# Thiopurine S-methyltransferase (TPMT), Equus caballus

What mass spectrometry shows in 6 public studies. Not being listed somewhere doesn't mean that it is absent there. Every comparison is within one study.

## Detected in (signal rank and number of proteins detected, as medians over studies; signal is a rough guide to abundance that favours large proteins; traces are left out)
- right ventricle [rank 1200 of 4600 (1 study)]
- left ventricle [rank 1300 of 4500 (1 study)]
- myofibroblasts [rank 1100 of 3200 (1 study)]
- superficial digital flexor tendon [rank 1500 of 4600 (1 study)]
- common digital extensor tendon [rank 1400 of 3800 (1 study)]
- right atrium [rank 1500 of 3900 (2 studies, 1200 to 1800)]
- deep digital flexor tendon [rank 1600 of 3900 (1 study)]
- endometrium [rank 1200 of 2000 (1 study)]
- left atrium [rank 1500 of 3100 (3 studies, 1100 to 2000)]